Nudix hydrolase 16 (NUDT16) in Chlorocebus sabaeus [A0A0D9RDP3]

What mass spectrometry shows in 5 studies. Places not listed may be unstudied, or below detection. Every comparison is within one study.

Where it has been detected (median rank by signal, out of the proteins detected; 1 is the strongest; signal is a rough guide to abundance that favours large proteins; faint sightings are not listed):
- COS-7 cells; rank 1900 of 7900 (1 study)
- Vero E6 cells (Chlorocebus sabaeus with Severe acute respiratory syndrome coronavirus 2); rank 2600 of 4300 (4 studies, 890 to 3500)
- Vero E6 cells; rank 2800 of 5100 (2 studies, 1900 to 3700)